## air-1 – Aurora kinase, Caenorhabditis elegans

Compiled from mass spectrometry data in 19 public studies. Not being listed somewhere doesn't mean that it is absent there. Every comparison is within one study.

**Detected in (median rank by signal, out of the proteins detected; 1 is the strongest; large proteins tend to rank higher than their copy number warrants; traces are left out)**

• embryo  no. 930 of 1900 (1 study)
• whole organism  no. 1600 of 4500 (5 studies, 1300 to 3100)
• whole body  no. 1900 of 5100 (4 studies, 1100 to 2800)
• whole animal  no. 2600 of 5000 (3 studies, 1500 to 2800)
• young adult  no. 3400 of 4900 (1 study)

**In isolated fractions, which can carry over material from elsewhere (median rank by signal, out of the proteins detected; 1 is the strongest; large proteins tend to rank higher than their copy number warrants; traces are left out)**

• whole animal, insoluble fraction  no. 1000 of 3900 (1 study)

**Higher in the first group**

• insoluble protein aggregates from Caenorhabditis elegans; day 6 vs day 0, wild type: 1.5-fold (n=3)
• whole adult C. elegans worms; day 5 vs day 1 of adulthood, wild type: 3-fold (n=4)
• whole adult C. elegans worms; day 15 vs day 1 of adulthood, wild type: 2.9-fold (n=4)
• 1-day-old adult Caenorhabditis elegans wild-type worms; cisplatin (300 ug/ml, 6 h) vs untreated: 1.3-fold (n=4)
• 1-day-old adult Caenorhabditis elegans sek-1 mutant worms; cisplatin (300 ug/ml, 6 h) vs untreated, in sek-1 mutants: 1.7-fold (n=4)

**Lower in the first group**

• whole L1 larvae of Caenorhabditis elegans (wild type N2); UV-B (60 mJ/cm2, 6 h) vs mock treatment: 2.1-fold (n=5)
• whole L1 larvae of Caenorhabditis elegans lin-52(n771) mutants; UV-B (60 mJ/cm2, 6 h) vs mock treatment: 2.2-fold (n=5)

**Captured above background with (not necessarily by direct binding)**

• immunoprecipitates from wild-type Caenorhabditis elegans at day 5 of adulthood; anti-Lys48-linked polyubiquitin IP vs anti-FLAG control IP: quantified only in K48 polyUb IP (n=3)
• TurboID proximity-labelling pull-downs from adult Caenorhabditis elegans; TurboID::NPP-14 pull-down vs TurboID::PIE-1 3'UTR control: 2-fold (n=3)